## DYNC1LI2 (Dynein light intermediate chain) in Equus caballus

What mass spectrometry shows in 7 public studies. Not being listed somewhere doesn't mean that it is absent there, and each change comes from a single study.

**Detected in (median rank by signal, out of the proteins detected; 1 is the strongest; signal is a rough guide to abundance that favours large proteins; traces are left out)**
- superficial digital flexor tendon	no. 840 of 4600 (1 study)
- common digital extensor tendon	no. 900 of 3800 (1 study)
- deep digital flexor tendon	no. 910 of 3900 (1 study)
- myofibroblasts	no. 840 of 3200 (1 study)
- right atrium	no. 1000 of 4800 (1 study)
- left ventricle	no. 1000 of 4500 (1 study)
- right ventricle	no. 1200 of 4600 (1 study)
- dental pulp	no. 610 of 880 (1 study)
- left atrium	no. 1300 of 3500 (2 studies, 1100 to 1500)
- endometrium	no. 1200 of 2000 (1 study)
- articular cartilage	no. 2000 of 3000 (1 study)